# Uncharacterized protein (HADHB), Cavia porcellus [A0A286XZ17]

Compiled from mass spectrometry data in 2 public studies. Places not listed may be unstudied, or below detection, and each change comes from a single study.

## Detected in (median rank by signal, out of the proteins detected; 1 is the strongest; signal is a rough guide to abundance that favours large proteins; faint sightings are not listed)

- sclera; rank 260 of 6100 (1 study)
- choroid; rank 320 of 6700 (1 study)
- retina; rank 350 of 6600 (1 study)
- cochlea; rank 340 of 1300 (1 study)